# histidine kinase (ladS), Pseudomonas aeruginosa

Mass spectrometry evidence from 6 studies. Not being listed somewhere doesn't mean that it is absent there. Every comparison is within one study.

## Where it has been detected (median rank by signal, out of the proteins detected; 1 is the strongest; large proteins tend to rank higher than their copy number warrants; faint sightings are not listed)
- cultured cells (Pseudomonas aeruginosa with Pseudomonas phage WCHPA-P1)	no. 1500 of 3400 (1 study)
- cultured cells (Pseudomonas aeruginosa with Pseudomonas phage phiKZ)	no. 1600 of 3300 (1 study)
- cultured cells	no. 1500 of 2800 (5 studies, 320 to 2600)

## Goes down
- oxaborole-resistant mutant 5 vs wild type [Pseudomonas aeruginosa cultured in LB medium to early stationary phase]: 3.9-fold (n=4)
- oxaborole-resistant mutant 7 vs wild type [Pseudomonas aeruginosa cultured in LB medium to early stationary phase]: 3.1-fold (n=4)
- oxaborole-resistant mutant 10 vs wild type [Pseudomonas aeruginosa cultured in LB medium to early stationary phase]: 3.6-fold (n=4)